== Mitochondrial ornithine transporter 1 (CELE_T10F2.2), Caenorhabditis elegans ==

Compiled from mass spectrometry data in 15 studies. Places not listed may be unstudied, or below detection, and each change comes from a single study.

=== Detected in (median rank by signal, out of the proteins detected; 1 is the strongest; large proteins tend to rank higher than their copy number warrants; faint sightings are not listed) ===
* adult worm [rank 120 of 1900 (1 study)]
* gonad [rank 1100 of 2500 (1 study)]
* whole animal [rank 1500 of 5000 (3 studies, 1400 to 2900)]
* whole body [rank 1600 of 5100 (4 studies, 900 to 2300)]
* whole organism [rank 1800 of 4500 (4 studies, 1100 to 2500)]
* young adult [rank 2700 of 5200 (2 studies, 2400 to 3100)]

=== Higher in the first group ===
* adult day 10 vs adult day 5 [single whole adult Caenorhabditis elegans worms]: 1.7-fold (n=10)

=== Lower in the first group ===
* adult day 5 vs adult day 1 [single whole adult Caenorhabditis elegans worms]: 1.8-fold (n=11)
* day 5 vs day 1 of adulthood, wild type [whole adult C. elegans worms]: 1.7-fold (n=4)
* daf-2(e1370) vs wild type, both at day 15 of adulthood [whole adult C. elegans worms]: 2-fold (n=4)

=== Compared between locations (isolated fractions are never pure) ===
* gonad vs intestine, single-worm tissue [Caenorhabditis elegans]: 4.1-fold higher (n=6)
* gonad vs intestine, tissue pooled from five worms [Caenorhabditis elegans]: 2.6-fold higher (n=4)
* gonad vs intestine [Caenorhabditis elegans]: 2.6-fold higher (n=3)